Title: Mus musculus Nmt1 (Glycylpeptide N-tetradecanoyltransferase 1) (entries 1 to 209 of 419)

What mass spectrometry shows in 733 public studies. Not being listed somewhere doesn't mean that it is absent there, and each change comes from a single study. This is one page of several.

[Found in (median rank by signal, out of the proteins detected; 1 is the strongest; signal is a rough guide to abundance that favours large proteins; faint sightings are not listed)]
- KPK cells  #320 of 3700 (1 study)
- pluripotent stem cells  #510 of 7000 (1 study)
- gastruloids  #470 of 5000 (1 study)
- LM3 cells  #520 of 5800 (1 study)
- KP-1 cells  #420 of 3600 (1 study)
- reticulocytes  #320 of 2000 (1 study)
- cultured microglia  #610 of 7000 (1 study)
- spinal cord macrophages  #680 of 8400 (1 study)
- leukemia stem cells  #610 of 6100 (2 studies, 450 to 780)
- tenocytes  #620 of 6200 (1 study)
- lacrimal gland  #300 of 1500 (1 study)
- Th2 cells  #740 of 7200 (2 studies)
- LLC cells  #660 of 5500 (1 study)
- activated B cells  #790 of 7800 (2 studies, 730 to 850)
- pancreatic cancer organoids  #650 of 5100 (1 study)
- neuroblastoma tumor  #840 of 8200 (2 studies, 730 to 940)
- MEF cells  #670 of 5100 (1 study)
- Paneth cells (Mus musculus with Salmonella enterica)  #640 of 4600 (1 study)
- BMA3.1A7 cells  #710 of 5500 (1 study)
- C2C12 cells  #750 of 6100 (2 studies, 740 to 760)
- Paneth cells  #650 of 4600 (1 study)
- fibroblasts  #810 of 6400 (2 studies, 700 to 920)
- blood progenitor cells  #930 of 8300 (1 study)
- J774A.1 cells  #800 of 5900 (1 study)
- E0771 cells  #800 of 6000 (1 study)
- NIH-3T3 cells  #700 of 4600 (8 studies, middle half 620 to 810)
- mIMCD-3 cells  #740 of 5100 (2 studies, 620 to 850)
- granulosa cells  #590 of 3200 (1 study)
- B16-F10 cells  #920 of 7400 (1 study)
- dorsal root ganglion  #950 of 7900 (3 studies, 760 to 1100)
- CGR8 cells  #840 of 6000 (1 study)
- embryonic stem cells  #770 of 4900 (26 studies, middle half 620 to 990)
- IMG microglial cells  #970 of 7700 (2 studies, 710 to 1200)
- Hoxb8-derived macrophages  #800 of 5100 (2 studies, 750 to 850)
- NSC-34 cells  #890 of 6300 (1 study)
- dentate gyrus  #700 of 3800 (2 studies, 680 to 710)
- cardiac outflow tract  #900 of 6200 (1 study)
- B16 cells  #860 of 5600 (1 study)
- lymph node T cells  #970 of 7000 (1 study)
- dentate gyrus granule cell layer  #720 of 3700 (1 study)
- glomeruli  #1200 of 9700 (1 study)
- lung fibroblasts  #990 of 7100 (1 study)
- macrophages  #870 of 5500 (2 studies, 850 to 900)
- pancreas  #990 of 7000 (3 studies, 860 to 1200)
- TtT/GF cells  #530 of 2000 (1 study)
- lineage-negative bone marrow cells  #760 of 4000 (1 study)
- primary neurons  #1100 of 9200 (1 study)
- BV-2 cells  #940 of 6000 (5 studies, 860 to 1200)
- hippocampal CA pyramidal cell layer  #740 of 3800 (1 study)
- lens  #680 of 3100 (2 studies, 500 to 860)
- Pfa1 cells  #790 of 4100 (1 study)
- Pfa1 embryonic fibroblasts  #540 of 1900 (1 study)
- hepatoma cells  #1200 of 8600 (1 study)
- cultured hippocampal neurons  #830 of 4400 (1 study)
- bEnd.3 cells  #920 of 5300 (2 studies, 760 to 1100)
- CLU177 cells  #810 of 4100 (1 study)
- anterior presomitic mesoderm  #1100 of 7500 (1 study)
- forebrain excitatory neurons  #870 of 4700 (1 study)
- T cells  #1000 of 6100 (3 studies, 850 to 1600)
- somites  #1100 of 7500 (1 study)
- posterior presomitic mesoderm  #1100 of 7400 (1 study)
- Neuro-2a cells  #760 of 3500 (3 studies, 710 to 1000)
- embryonic fibroblasts  #910 of 4800 (26 studies, middle half 710 to 1200)
- T-cell blasts  #840 of 4100 (1 study)
- lung adenocarcinoma cells  #980 of 5500 (1 study)
- ML-1 cells  #1100 of 7000 (1 study)
- midbrain  #940 of 5100 (1 study)
- cytotoxic T cells  #1100 of 6600 (5 studies, 820 to 1300)
- Ba/F3 cells  #930 of 4900 (3 studies, 890 to 1100)
- AML cells  #1000 of 5600 (1 study)
- ileum  #830 of 3800 (2 studies, 650 to 1000)
- neural progenitor cells  #910 of 4600 (2 studies, 900 to 920)
- Hoxb8 progenitor cells  #920 of 4800 (1 study)
- embryo head  #1100 of 7400 (1 study)
- activated splenocytes  #950 of 5000 (1 study)
- lens fiber cells  #650 of 2300 (1 study)
- immortalized bone marrow-derived macrophages  #910 of 4400 (5 studies, 620 to 1400)
- C2C12 myoblasts  #570 of 1700 (1 study)
- N9 microglia  #1100 of 6300 (1 study)
- cortical astrocytes  #860 of 3900 (2 studies, 750 to 970)
- muscle stem cells  #1100 of 5900 (2 studies, 760 to 1400)
- Hoxb8-derived neutrophils  #870 of 3900 (1 study)
- spinal cord neural stem cells  #1000 of 5400 (1 study)
- activated T cells  #660 of 2300 (1 study)
- retinal progenitor cells  #960 of 4700 (1 study)
- bone marrow inflammatory monocytes  #1100 of 6700 (1 study)
- CD8+ T cells  #1100 of 6500 (15 studies, middle half 890 to 1300)
- blastocyst  #930 of 4300 (4 studies, 720 to 1200)
- Hepa 1-6 cells  #1100 of 6100 (2 studies)
- microglia  #1100 of 5600 (10 studies, middle half 820 to 1200)
- RAW264.7 cells  #900 of 3800 (6 studies, 460 to 1200)
- pancreatic cancer cells  #1200 of 7100 (1 study)
- bone marrow neutrophils  #940 of 4000 (3 studies, 830 to 2700)
- naive CD8+ T cells  #1000 of 4700 (2 studies, 670 to 1400)
- CD4+ T cells  #1200 of 6600 (8 studies, middle half 1100 to 1300)
- nucleus pulposus  #980 of 4300 (1 study)
- MutuDC cells  #1200 of 6400 (1 study)
- C2C12 myotubes  #940 of 3800 (3 studies, 820 to 1400)
- prefrontal cortex  #1100 of 5600 (4 studies, 990 to 1400)
- small cell lung cancer cells  #1200 of 5700 (1 study)
- submandibular gland  #950 of 3900 (1 study)
- iKras PDAC cells  #1100 of 5100 (1 study)
- neocortex  #1100 of 5100 (1 study)
- AML12 cells  #1000 of 4100 (3 studies, 910 to 1100)
- proximal colon  #1200 of 5900 (1 study)
- bone marrow pro/pre-B cells  #1000 of 4200 (1 study)
- cancer-associated fibroblasts  #1200 of 5500 (1 study)
- alveolar macrophages  #1000 of 4000 (1 study)
- pancreatic islets  #1200 of 5900 (5 studies, 1000 to 1400)
- primary myoblasts  #1200 of 5000 (2 studies, 880 to 1400)
- lung tumor  #1100 of 5000 (2 studies, 870 to 1400)
- B cells  #1300 of 6000 (3 studies, 1100 to 1500)
- RIL-175 cells  #710 of 1900 (1 study)
- embryonic cerebral cortex  #1300 of 6200 (2 studies, 1000 to 1600)
- marginal zone B cells  #1200 of 4900 (1 study)
- splenic marginal zone B cells  #1200 of 4900 (1 study)
- bone marrow-derived macrophages  #980 of 3600 (13 studies, middle half 740 to 1200)
- NCU10K cells  #1000 of 3600 (1 study)
- mammary tumor cells  #870 of 2800 (2 studies, 510 to 1200)
- cortical neurons  #1200 of 5500 (7 studies, 670 to 1800)
- adipose tissue  #1400 of 6500 (1 study)
- pre-B cells  #920 of 3000 (2 studies, 850 to 980)
- distal colon  #1300 of 6000 (1 study)
- neural stem cells  #1100 of 4000 (3 studies, 610 to 1400)
- lung tumor-derived cells  #720 of 1800 (1 study)
- head  #1300 of 5800 (1 study)
- cortical neurons (Mus musculus with West Nile virus)  #1200 of 4800 (1 study)
- cerebral cortex  #1200 of 4800 (14 studies, middle half 1100 to 1700)
- frontal cortex  #1300 of 5400 (2 studies, 1000 to 1500)
- spleen B cells  #1300 of 5900 (2 studies, 1200 to 1500)
- preCFU-E bone marrow progenitors  #1200 of 4400 (1 study)
- pericytes  #1200 of 5000 (1 study)
- neural retina  #1400 of 6200 (2 studies, 1300 to 1500)
- thymus  #1600 of 7800 (3 studies, 1200 to 2000)
- thalamus  #1700 of 8800 (1 study)
- cardiomyocytes  #1100 of 3900 (2 studies, 1100 to 1200)
- preosteoclasts  #1300 of 5600 (1 study)
- inhibitory forebrain neurons  #1100 of 3800 (1 study)
- round spermatids  #1400 of 6100 (2 studies)
- muscle satellite cells  #930 of 2700 (1 study)
- brown adipose tissue  #1200 of 4700 (8 studies, middle half 1000 to 1500)
- bone marrow-derived dendritic cells  #970 of 2900 (2 studies, 770 to 1200)
- small intestine epithelium  #1200 of 4200 (2 studies, 970 to 1400)
- peritoneal macrophages  #1500 of 6800 (1 study)
- visceral adipose tissue  #1400 of 6300 (2 studies, 1100 to 1800)
- bone marrow monocytes  #1200 of 4100 (1 study)
- immortalized macrophages  #1100 of 3400 (2 studies)
- osteoclasts  #1100 of 3400 (1 study)
- subcutaneous adipose tissue  #1400 of 6200 (2 studies, 1200 to 1700)
- jejunum  #1300 of 5400 (3 studies, 1200 to 1800)
- natural killer cells  #1200 of 4600 (2 studies, 1200 to 1300)
- RAW264.7 cells (Mus musculus with Streptococcus suis)  #980 of 2800 (1 study)
- paw skin  #1500 of 6900 (2 studies, 1500 to 1600)
- hematopoietic progenitor cells  #1500 of 6600 (1 study)
- podocytes  #1400 of 5500 (2 studies, 1300 to 1500)
- intestinal organoids  #1300 of 4600 (3 studies, 1100 to 1600)
- cardiac endothelial cells  #880 of 2100 (1 study)
- colon (Mus musculus with Citrobacter rodentium)  #1300 of 4700 (1 study)
- mast cells  #1500 of 6600 (1 study)
- skin fibroblasts  #1400 of 5400 (1 study)
- CT26 cells  #880 of 2100 (1 study)
- kidney medullary cells  #1200 of 4200 (1 study)
- hippocampal neurons  #1600 of 7300 (2 studies, 1500 to 1800)
- spleen  #1500 of 6300 (12 studies, middle half 1200 to 1600)
- heart left ventricle  #1300 of 4200 (5 studies, 560 to 2000)
- calvarial osteoblasts  #1300 of 4800 (1 study)
- skin  #1400 of 5100 (2 studies, 1200 to 1600)
- liver sinusoidal endothelial cells  #1600 of 6500 (1 study)
- hippocampus  #1300 of 4300 (40 studies, middle half 1100 to 1600)
- large intestine  #1700 of 7300 (1 study)
- colon  #1300 of 4400 (8 studies, middle half 1200 to 1500)
- retina  #1200 of 3800 (14 studies, middle half 950 to 1400)
- lung neutrophils  #1200 of 4000 (2 studies, 900 to 1600)
- forebrain  #1700 of 7600 (1 study)
- muscle-tendon junction  #1200 of 3400 (1 study)
- liver  #1400 of 4800 (85 studies, middle half 1200 to 1600)
- cortico-hippocampal neurons  #1200 of 3800 (1 study)
- medial prefrontal cortex  #990 of 2400 (1 study)
- embryo  #1500 of 5400 (2 studies, 1200 to 1800)
- Hoxb8-FL cells  #1000 of 2600 (1 study)
- 3T3-L1 adipocytes  #1100 of 3000 (1 study)
- nucleus accumbens  #1200 of 3600 (2 studies, 1100 to 1400)
- cortical thymic epithelial cells  #1100 of 2900 (1 study)
- peripheral nerve  #1100 of 2900 (1 study)
- striatum  #1500 of 5400 (8 studies, middle half 1100 to 1900)
- preMegE bone marrow progenitors  #1400 of 4200 (1 study)
- gonadal adipose tissue  #1700 of 6400 (1 study)
- intestinal crypts  #1300 of 4100 (1 study)
- monocytic MDSCs  #910 of 1900 (1 study)
- glomerular endothelial cells  #1300 of 4000 (1 study)
- GT1-7 cells  #1300 of 3700 (1 study)
- γδT17 cells  #1700 of 6100 (1 study)
- cortex  #1200 of 3400 (4 studies, 850 to 1500)
- fetal liver HSPCs  #1300 of 3800 (1 study)
- cortical cultures (Mus musculus with Human alphaherpesvirus 1)  #1400 of 4100 (1 study)
- liver endothelial cells  #1400 of 4100 (1 study)
- left ventricle  #1500 of 4900 (3 studies, 1500 to 2600)
- small intestine  #1700 of 6000 (2 studies)
- MPC3 cells  #1100 of 2500 (1 study)
- brainstem  #1500 of 5000 (2 studies, 1500 to 1600)
- cecum  #1400 of 4200 (1 study)
- Th17 cells  #1500 of 4600 (2 studies, 1200 to 1800)
- sublingual gland  #1400 of 3900 (1 study)
- brain  #1500 of 4400 (41 studies, middle half 1300 to 1800)
- blood basophils  #1400 of 3700 (1 study)
- colon epithelial cells  #1700 of 5800 (4 studies, 760 to 2200)
- primary hepatocytes  #1600 of 4900 (2 studies, 1300 to 1900)
- hepatocytes  #1400 of 3900 (5 studies, 740 to 2700)
- cortical GFP-negative cells  #1400 of 3900 (2 studies, 1200 to 1700)